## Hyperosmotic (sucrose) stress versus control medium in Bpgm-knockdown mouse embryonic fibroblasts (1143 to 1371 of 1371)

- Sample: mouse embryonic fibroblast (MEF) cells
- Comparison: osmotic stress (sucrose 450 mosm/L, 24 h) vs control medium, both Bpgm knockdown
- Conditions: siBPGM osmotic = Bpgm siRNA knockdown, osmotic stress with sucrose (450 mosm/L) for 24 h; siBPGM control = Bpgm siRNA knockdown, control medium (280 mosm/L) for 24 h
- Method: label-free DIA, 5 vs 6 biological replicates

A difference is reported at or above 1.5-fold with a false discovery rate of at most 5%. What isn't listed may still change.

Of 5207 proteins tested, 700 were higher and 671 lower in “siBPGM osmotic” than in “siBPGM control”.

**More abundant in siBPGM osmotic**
Symbol	Protein id	Protein	Factor	Replicates agreeing	q
Rap2b/Rap2a/Rap2c	P61226	Ras-related protein Rap-2b	1.7×	5/5	0.006
Scpep1	Q920A5	Retinoid-inducible serine carboxypeptidase	1.7×	4/5	0.01
Hexa	P29416	Beta-hexosaminidase subunit alpha	1.6×	5/5	4e-05
Vps33a	Q9D2N9	Vacuolar protein sorting-associated protein 33A	1.6×	5/5	0.003
Sptlc2	P97363	Serine palmitoyltransferase 2	1.6×	5/5	0.0002
Utp4	Q8R2N2	U3 small nucleolar RNA-associated protein 4 homolog	1.6×	5/5	0.003
Pdhx	Q8BKZ9	Pyruvate dehydrogenase protein X component, mitochondrial	1.6×	5/5	8e-05
Smu1	Q3UKJ7	WD40 repeat-containing protein SMU1	1.6×	5/5	2e-05
Grpel1	Q99LP6	GrpE protein homolog 1, mitochondrial	1.6×	5/5	0.0008
Utp15	Q8C7V3	U3 small nucleolar RNA-associated protein 15 homolog	1.6×	5/5	0.0005
Nolc1	E9Q5C9	Nucleolar and coiled-body phosphoprotein 1	1.6×	5/5	1e-05
Sap18	O55128	Histone deacetylase complex subunit SAP18	1.6×	5/5	4e-05
Hagh	Q99KB8	Hydroxyacylglutathione hydrolase, mitochondrial	1.6×	5/5	0.0002
Spty2d1	Q68FG3	Protein SPT2 homolog	1.6×	5/5	0.003
Znf219	Q6IQX8	Zinc finger protein 219	1.6×	4/4	0.03
Slbp	P97440	Histone RNA hairpin-binding protein	1.6×	5/5	0.04
Ptcd2	Q8R3K3	Pentatricopeptide repeat-containing protein 2, mitochondrial	1.6×	5/5	0.007
Pcnt	P48725	Pericentrin	1.6×	5/5	0.006
Ddx3x	Q62167	ATP-dependent RNA helicase DDX3X	1.6×	5/5	3e-06
Hccs	P53702	Holocytochrome c-type synthase	1.6×	5/5	5e-05
Acin1	Q9JIX8	Apoptotic chromatin condensation inducer in the nucleus	1.6×	5/5	4e-05
Ehd4	Q9EQP2	EH domain-containing protein 4	1.6×	5/5	6e-05
Prkacb	P68181	cAMP-dependent protein kinase catalytic subunit beta	1.6×	5/5	0.005
Rab10	P61027	Ras-related protein Rab-10	1.6×	5/5	7e-06
Ints2	Q80UK8	Integrator complex subunit 2	1.6×	5/5	0.02
Rdh11	Q9QYF1	Retinol dehydrogenase 11	1.6×	5/5	1e-05
Nol11	Q8BJW5	Nucleolar protein 11	1.6×	5/5	0.001
Arl6ip5	Q8R5J9	PRA1 family protein 3	1.6×	5/5	0.0008
Xpo1	Q6P5F9	Exportin-1	1.6×	5/5	9e-05
Sde2	Q8K1J5	Splicing regulator SDE2	1.6×	5/5	0.0002
Spryd7	Q3TFQ1	SPRY domain-containing protein 7	1.6×	5/5	0.04
Polr1a	O35134	DNA-directed RNA polymerase I subunit RPA1	1.6×	5/5	0.002
Wdr75	Q3U821	WD repeat-containing protein 75	1.6×	5/5	0.004
Rbm14	Q8C2Q3	RNA-binding protein 14	1.6×	5/5	8e-05
Chchd2	Q9D1L0	Coiled-coil-helix-coiled-coil-helix domain-containing protein 2	1.6×	5/5	0.0007
Ldah	Q8BVA5	Lipid droplet-associated hydrolase	1.6×	5/5	0.02
Gpx8	Q9D7B7	Probable glutathione peroxidase 8	1.6×	5/5	0.0008
Pak1	O88643	Serine/threonine-protein kinase PAK 1	1.6×	5/5	0.02
Fundc2	Q9D6K8	FUN14 domain-containing protein 2	1.6×	5/5	0.008
Akr1b8	P45377	Aldose reductase-related protein 2	1.6×	5/5	0.001
Nop9	Q8BMC4	Nucleolar protein 9	1.6×	5/5	0.002
Drosha	Q5HZJ0	Ribonuclease 3	1.6×	5/5	0.04
Dido1	Q8C9B9	Death-inducer obliterator 1	1.6×	5/5	0.0005
Fbxw11	Q5SRY7	F-box/WD repeat-containing protein 11	1.6×	5/5	0.003
Pfkp	Q9WUA3	ATP-dependent 6-phosphofructokinase, platelet type	1.6×	5/5	6e-05
Plod2	Q9R0B9	Procollagen-lysine,2-oxoglutarate 5-dioxygenase 2	1.6×	5/5	2e-05
Sptlc1	O35704	Serine palmitoyltransferase 1	1.6×	5/5	0.0002
Mcu	Q3UMR5	Calcium uniporter protein, mitochondrial	1.6×	5/5	0.005
Cdca8	Q8BHX3	Borealin	1.6×	5/5	0.007
Wbp2	P97765	WW domain-binding protein 2	1.6×	5/5	0.01
Cr1l	Q64735	Complement component receptor 1-like protein	1.6×	5/5	0.002
Ranbp2	Q9ERU9	E3 SUMO-protein ligase RanBP2	1.6×	5/5	4e-06
Cnnm3	Q32NY4	Metal transporter CNNM3	1.6×	5/5	0.02
Top1	Q04750	DNA topoisomerase 1	1.6×	5/5	4e-06
Hnrnph2	P70333	Heterogeneous nuclear ribonucleoprotein H2	1.6×	5/5	0.002
Tmem97	Q8VD00	Sigma intracellular receptor 2	1.6×	5/5	0.002
IntS13	Q8QZV7	Integrator complex subunit 13	1.6×	5/5	0.0004
Faf2	Q3TDN2	FAS-associated factor 2	1.6×	5/5	4e-05
Pcca	Q91ZA3	Propionyl-CoA carboxylase alpha chain, mitochondrial	1.6×	5/5	0.009
Ddx39a/Ddx39b	Q8VDW0	ATP-dependent RNA helicase DDX39A	1.6×	5/5	0.001
Met	P16056	Hepatocyte growth factor receptor	1.6×	5/5	0.005
Rbm45	Q8BHN5	RNA-binding protein 45	1.6×	5/5	0.02
Arglu1	Q3UL36	Arginine and glutamate-rich protein 1	1.6×	5/5	0.001
Esf1	Q3V1V3	ESF1 homolog	1.6×	5/5	0.001
Rrp9	Q91WM3	U3 small nucleolar RNA-interacting protein 2	1.6×	5/5	0.0003
Fbxo6	Q9QZN4	F-box only protein 6	1.6×	5/5	3e-05
Mthfd1l	Q3V3R1	Monofunctional C1-tetrahydrofolate synthase, mitochondrial	1.6×	5/5	9e-06
Surf6	P70279	Surfeit locus protein 6	1.6×	5/5	0.0001
Itga5	P11688	Integrin alpha-5	1.6×	5/5	7e-06
Cbx5	Q61686	Chromobox protein homolog 5	1.6×	5/5	0.0002
Slc25a10	Q9QZD8	Mitochondrial dicarboxylate carrier	1.6×	5/5	1e-05
Washc2	Q6PGL7	WASH complex subunit 2	1.6×	5/5	0.004
Rab21	P35282	Ras-related protein Rab-21	1.6×	5/5	0.002
Nhsl3	A2A7S8	NHS-like protein 3	1.6×	4/5	0.05
Ppox	P51175	Protoporphyrinogen oxidase	1.6×	5/5	0.05
Atp2b1	G5E829	Plasma membrane calcium-transporting ATPase 1	1.6×	5/5	0.0004
Srsf10	Q9R0U0	Serine/arginine-rich splicing factor 10	1.6×	5/5	0.002
Dcaf13	Q6PAC3	DDB1- and CUL4-associated factor 13	1.6×	5/5	0.003
Hnrnpa1	P49312	Heterogeneous nuclear ribonucleoprotein A1	1.6×	5/5	0.0008
Sort1	Q6PHU5	Sortilin	1.6×	5/5	0.004
Znf207	Q9JMD0	BUB3-interacting and GLEBS motif-containing protein ZNF207	1.6×	5/5	0.003
Alyref	O08583	THO complex subunit 4	1.6×	5/5	1e-05
Rrp15	Q9CYX7	RRP15-like protein	1.5×	5/5	0.01
Kif20b	Q80WE4	Kinesin-like protein KIF20B	1.5×	5/5	0.005
Atad2	Q8CDM1	ATPase family AAA domain-containing protein 2	1.5×	5/5	0.0004
Nsa2	Q9CR47	Ribosome biogenesis protein NSA2 homolog	1.5×	5/5	0.008
Mpp2	Q9WV34	MAGUK p55 subfamily member 2	1.5×	5/5	8e-05
Nmt2	O70311	Glycylpeptide N-tetradecanoyltransferase 2	1.5×	5/5	0.003
Pgrmc2	Q80UU9	Membrane-associated progesterone receptor component 2	1.5×	5/5	0.006
Zfand5	O88878	AN1-type zinc finger protein 5	1.5×	5/5	0.04
Imp3	Q921Y2	U3 small nucleolar ribonucleoprotein protein IMP3	1.5×	5/5	0.001
Pum3	Q8BKS9	Pumilio homolog 3	1.5×	5/5	5e-05
Vim	P20152	Vimentin	1.5×	5/5	0.0002
Kdm2a	P59997	Lysine-specific demethylase 2A	1.5×	5/5	0.0004
Rab5a	Q9CQD1	Ras-related protein Rab-5A	1.5×	5/5	0.001
Slc1a5	P51912	Neutral amino acid transporter B(0)	1.5×	5/5	0.002
Trmt10a	Q8C1Z8	tRNA methyltransferase 10 homolog A	1.5×	5/5	0.05
Cox5a	P12787	Cytochrome c oxidase subunit 5A, mitochondrial	1.5×	5/5	0.03
Me1	P06801	NADP-dependent malic enzyme	1.5×	5/5	0.004
Akr1b7/Akr1b8	P21300	Aldo-keto reductase family 1 member B7	1.5×	5/5	0.002
Rangap1	P46061	Ran GTPase-activating protein 1	1.5×	5/5	3e-05
Rragc	Q99K70	Ras-related GTP-binding protein C	1.5×	5/5	0.001
Cers5	Q9D6K9	Ceramide synthase 5	1.5×	5/5	0.01
Tfip11	Q9ERA6	Tuftelin-interacting protein 11	1.5×	5/5	0.0003
Slc25a3	Q8VEM8	Solute carrier family 25 member 3	1.5×	5/5	2e-05
Lgals3	P16110	Galectin-3	1.5×	5/5	0.004
Ppif	Q99KR7	Peptidyl-prolyl cis-trans isomerase F, mitochondrial	1.5×	5/5	0.01
Phf23	Q8BSN5	PHD finger protein 23	1.5×	5/5	0.01
Lmf2	Q8C3X8	Lipase maturation factor 2	1.5×	5/5	0.002
Scd2	P13011	Stearoyl-CoA desaturase 2	1.5×	5/5	0.03
Helz2	E9QAM5	3'-5' exoribonuclease HELZ2	1.5×	5/5	0.03
Pom121	Q8K3Z9	Nuclear envelope pore membrane protein POM 121	1.5×	5/5	0.0002
Sin3a	Q60520	Paired amphipathic helix protein Sin3a	1.5×	5/5	0.002
Pard6b	Q9JK83	Partitioning defective 6 homolog beta	1.5×	5/5	0.002
Nptn	P97300	Neuroplastin	1.5×	5/5	0.01
Son	Q9QX47	Protein SON	1.5×	5/5	3e-05
Tmem9	Q9CR23	Proton-transporting V-type ATPase complex assembly regulator TMEM9	1.5×	5/5	0.008
Stxbp3	Q60770	Syntaxin-binding protein 3	1.5×	5/5	0.006
Tmem160	Q9D938	Transmembrane protein 160	1.5×	5/5	0.02
Ppil4	Q9CXG3	Peptidyl-prolyl cis-trans isomerase-like 4	1.5×	5/5	0.001
Nol8	Q3UHX0	Nucleolar protein 8	1.5×	5/5	0.02
Tmem201	A2A8U2	Transmembrane protein 201	1.5×	5/5	0.02
Cnp	P16330	2',3'-cyclic-nucleotide 3'-phosphodiesterase	1.5×	5/5	0.01
Ddx21	Q9JIK5	Nucleolar RNA helicase 2	1.5×	5/5	9e-05
Idh3g	P70404	Isocitrate dehydrogenase [NAD] subunit gamma 1, mitochondrial	1.5×	5/5	0.001
Pgs1	Q8BHF7	CDP-diacylglycerol--glycerol-3-phosphate 3-phosphatidyltransferase, mitochondrial	1.5×	5/5	0.004
Tm9sf4	Q8BH24	Transmembrane 9 superfamily member 4	1.5×	5/5	0.0003
Smtn	Q921U8	Smoothelin	1.5×	5/5	0.002

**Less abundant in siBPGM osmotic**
Gene name	Protein id	Protein name	Factor	Replicates agreeing	q
Lpcat4	Q6NVG1	Lysophospholipid acyltransferase LPCAT4	1.6×	5/5	0.01
Plcg1	Q62077	1-phosphatidylinositol 4,5-bisphosphate phosphodiesterase gamma-1	1.6×	5/5	0.002
Mvp	Q9EQK5	Major vault protein	1.6×	5/5	0.0004
Cltb	Q6IRU5	Clathrin light chain B	1.6×	5/5	0.01
Myo9b	Q9QY06	Unconventional myosin-IXb	1.6×	5/5	0.01
Usp10	P52479	Ubiquitin carboxyl-terminal hydrolase 10	1.6×	5/5	0.001
Plcd1	Q8R3B1	1-phosphatidylinositol 4,5-bisphosphate phosphodiesterase delta-1	1.6×	5/5	0.01
Twf2	Q9Z0P5	Twinfilin-2	1.6×	5/5	0.04
Lgals1	P16045	Galectin-1	1.6×	5/5	0.01
Cops6	O88545	COP9 signalosome complex subunit 6	1.6×	5/5	0.001
Nudcd1	Q6PIP5	NudC domain-containing protein 1	1.6×	5/5	0.002
Ppp6c	Q9CQR6	Serine/threonine-protein phosphatase 6 catalytic subunit	1.6×	5/5	0.003
Apeh	Q8R146	Acylamino-acid-releasing enzyme	1.6×	5/5	0.02
Wdr91	Q7TMQ7	WD repeat-containing protein 91	1.6×	5/5	0.03
Hdgf	P51859	Hepatoma-derived growth factor	1.6×	5/5	0.0004
Lrrc58	Q3UGP9	Leucine-rich repeat-containing protein 58	1.6×	5/5	0.01
Samhd1	Q60710	Deoxynucleoside triphosphate triphosphohydrolase SAMHD1	1.6×	5/5	0.0006
Ak1	Q9R0Y5	Adenylate kinase isoenzyme 1	1.6×	5/5	0.0005
Enah	Q03173	Protein enabled homolog	1.6×	5/5	3e-05
Rif1	Q6PR54	Telomere-associated protein RIF1	1.6×	5/5	0.0003
Smap1	Q91VZ6	Stromal membrane-associated protein 1	1.6×	5/5	0.0009
Cope	O89079	Coatomer subunit epsilon	1.6×	5/5	0.0001
Thop1	Q8C1A5	Thimet oligopeptidase	1.6×	5/5	0.0002
Zw10	O54692	Centromere/kinetochore protein zw10 homolog	1.6×	5/5	0.03
Naca	P70670	Nascent polypeptide-associated complex subunit alpha, muscle-specific form	1.6×	5/5	0.0003
Camk1	Q91YS8	Calcium/calmodulin-dependent protein kinase type 1	1.6×	5/5	0.01
Msto1	Q2YDW2	Protein misato homolog 1	1.6×	5/5	0.02
Bag1	Q60739	BAG family molecular chaperone regulator 1	1.6×	3/3	0.02
Ptpa	P58389	Serine/threonine-protein phosphatase 2A activator	1.6×	5/5	0.01
Arhgef1	Q61210	Rho guanine nucleotide exchange factor 1	1.6×	5/5	0.0006
Actr1a/Actr1b	P61164	Alpha-centractin	1.6×	5/5	9e-05
Rtf1	A2AQ19	RNA polymerase-associated protein RTF1 homolog	1.6×	5/5	0.001
Gipc1	Q9Z0G0	PDZ domain-containing protein GIPC1	1.6×	5/5	0.004
Rras	P10833	Ras-related protein R-Ras	1.6×	5/5	0.004
Coro1b	Q9WUM3	Coronin-1B	1.6×	5/5	8e-05
Dtl	Q3TLR7	Denticleless protein homolog	1.6×	5/5	0.03
Cox7a2l	Q61387	Cytochrome c oxidase subunit 7A2-like, mitochondrial	1.6×	5/5	0.01
Znf593	Q9DB42	Zinc finger protein 593	1.6×	5/5	7e-05
Psmb2	Q9R1P3	Proteasome subunit beta type-2	1.6×	5/5	0.05
Tpm3	P21107	Tropomyosin alpha-3 chain	1.6×	5/5	0.002
Sec23a	Q01405	Protein transport protein Sec23A	1.6×	5/5	0.0007
Uhrf1	Q8VDF2	E3 ubiquitin-protein ligase UHRF1	1.6×	5/5	4e-05
Arid2	E9Q7E2	AT-rich interactive domain-containing protein 2	1.6×	5/5	0.0009
Pak2	Q8CIN4	Serine/threonine-protein kinase PAK 2	1.6×	4/5	0.01
Trmt2a	Q8BNV1	tRNA (uracil-5-)-methyltransferase homolog A	1.6×	5/5	0.004
Hirip3	Q8BLH7	HIRA-interacting protein 3	1.6×	5/5	0.005
Dctn3	Q9Z0Y1	Dynactin subunit 3	1.6×	5/5	0.0004
Rpa3	Q9CQ71	Replication protein A 14 kDa subunit	1.5×	5/5	0.01
Lamb2	Q61292	Laminin subunit beta-2	1.5×	5/5	0.0007
Cops7a	Q9CZ04	COP9 signalosome complex subunit 7a	1.5×	5/5	0.004
Adsl	P54822	Adenylosuccinate lyase	1.5×	5/5	4e-05
Mapk3	Q63844	Mitogen-activated protein kinase 3	1.5×	5/5	0.0007
Tpd52l2	Q9CYZ2	Tumor protein D54	1.5×	5/5	9e-05
Kpna6	O35345	Importin subunit alpha-7	1.5×	5/5	0.01
Lta4h	P24527	Leukotriene A-4 hydrolase	1.5×	5/5	0.0003
Ppp3cb/Ppp3ca	P48453	Serine/threonine-protein phosphatase 2B catalytic subunit beta isoform	1.5×	4/5	0.01
Zmym4	A2A791	Zinc finger MYM-type protein 4	1.5×	5/5	0.004
Eps15	P42567	Epidermal growth factor receptor substrate 15	1.5×	5/5	0.007
Ppp4r2	Q0VGB7	Serine/threonine-protein phosphatase 4 regulatory subunit 2	1.5×	5/5	0.007
Hdac6	Q9Z2V5	Protein deacetylase HDAC6	1.5×	5/5	0.003
Aprt	P08030	Adenine phosphoribosyltransferase	1.5×	5/5	0.001
Eloc	P83940	Elongin-C	1.5×	5/5	0.0008
Znf512	Q69Z99	Zinc finger protein 512	1.5×	5/5	0.002
Ptpn11	P35235	Tyrosine-protein phosphatase non-receptor type 11	1.5×	5/5	0.0003
Ahcy	P50247	Adenosylhomocysteinase	1.5×	5/5	4e-06
Pafah1b2	Q61206	Platelet-activating factor acetylhydrolase IB subunit alpha2	1.5×	5/5	0.01
Rpl28	P41105	Large ribosomal subunit protein eL28	1.5×	5/5	4e-05
Eif4h	Q9WUK2	Eukaryotic translation initiation factor 4H	1.5×	5/5	0.0003
Ublcp1	Q8BGR9	Ubiquitin-like domain-containing CTD phosphatase 1	1.5×	5/5	0.009
Specc1l	Q2KN98	Cytospin-A	1.5×	5/5	0.01
Ehbp1l1	Q99MS7	EH domain-binding protein 1-like protein 1	1.5×	5/5	0.04
Adh5	P28474	Alcohol dehydrogenase class-3	1.5×	5/5	8e-05
Lypla1	P97823	Acyl-protein thioesterase 1	1.5×	5/5	0.003
Elmo2	Q8BHL5	Engulfment and cell motility protein 2	1.5×	5/5	0.02
Haus5	Q9D786	HAUS augmin-like complex subunit 5	1.5×	5/5	0.005
Hint2	Q9D0S9	Adenosine 5'-monophosphoramidase HINT2	1.5×	5/5	0.03
Wbp4	Q61048	WW domain-binding protein 4	1.5×	4/4	0.03
Lig1	P37913	DNA ligase 1	1.5×	5/5	8e-05
Q8R3Y5	Q8R3Y5	Uncharacterized protein C19orf47 homolog	1.5×	5/5	0.05
Psmd9	Q9CR00	26S proteasome non-ATPase regulatory subunit 9	1.5×	5/5	0.004
Rfc5	Q9D0F6	Replication factor C subunit 5	1.5×	5/5	0.0002
Uba1	Q02053	Ubiquitin-like modifier-activating enzyme 1	1.5×	5/5	7e-06
Rpap3	Q9D706	RNA polymerase II-associated protein 3	1.5×	5/5	0.0003
Srm	Q64674	Spermidine synthase	1.5×	5/5	8e-05
Papss1	Q60967	Bifunctional 3'-phosphoadenosine 5'-phosphosulfate synthase 1	1.5×	5/5	0.002
Dnmt1	P13864	DNA (cytosine-5)-methyltransferase 1	1.5×	5/5	2e-05
Mprip	P97434	Myosin phosphatase Rho-interacting protein	1.5×	5/5	0.0002
Psmb7	P70195	Proteasome subunit beta type-7	1.5×	5/5	0.002
Rpia	P47968	Ribose-5-phosphate isomerase	1.5×	5/5	0.006
Nudcd2	Q9CQ48	NudC domain-containing protein 2	1.5×	5/5	0.006
Rabl6	Q5U3K5	Rab-like protein 6	1.5×	5/5	0.03
Bpnt1	Q9Z0S1	3'(2'),5'-bisphosphate nucleotidase 1	1.5×	5/5	0.0005
Arvcf	P98203	Splicing regulator ARVCF	1.5×	5/5	0.03
Dpf2	Q61103	Zinc finger protein ubi-d4	1.5×	4/5	0.05
Sra1	Q80VJ2	Steroid receptor RNA activator 1	1.5×	5/5	0.05
Nherf1	P70441	Na(+)/H(+) exchange regulatory cofactor NHE-RF1	1.5×	5/5	4e-05
Fkbp4	P30416	Peptidyl-prolyl cis-trans isomerase FKBP4	1.5×	5/5	4e-05
Kctd5	Q8VC57	BTB/POZ domain-containing protein KCTD5	1.5×	5/5	0.0007
Myh9	Q8VDD5	Myosin-9	1.5×	5/5	2e-05
Cmtr1	Q9DBC3	Cap-specific mRNA (nucleoside-2'-O-)-methyltransferase 1	1.5×	5/5	0.009
Hmgb2	P30681	High mobility group protein B2	1.5×	5/5	1e-05